Amidohydrolase family protein, expressed (LOC_Os12g28270) in Oryza sativa

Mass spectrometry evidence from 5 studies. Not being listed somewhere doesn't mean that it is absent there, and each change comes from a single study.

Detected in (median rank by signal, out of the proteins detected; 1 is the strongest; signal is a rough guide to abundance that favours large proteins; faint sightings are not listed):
- leaf (Oryza sativa with Magnaporthe oryzae)	#330 of 2300 (1 study)
- shoot (Oryza sativa with Rhizoctonia solani)	#840 of 4300 (1 study)
- shoot	#910 of 4300 (1 study)
- leaf	#1400 of 4500 (2 studies, 470 to 2300)
- anther	#1100 of 1700 (1 study)
- seedling	#1900 of 4200 (1 study)

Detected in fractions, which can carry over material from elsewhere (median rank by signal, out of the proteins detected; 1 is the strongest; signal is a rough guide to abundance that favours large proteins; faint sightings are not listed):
- shoot, extracellular vesicles	#880 of 3900 (1 study)
- shoot, extracellular vesicles (Oryza sativa with Rhizoctonia solani)	#950 of 3300 (1 study)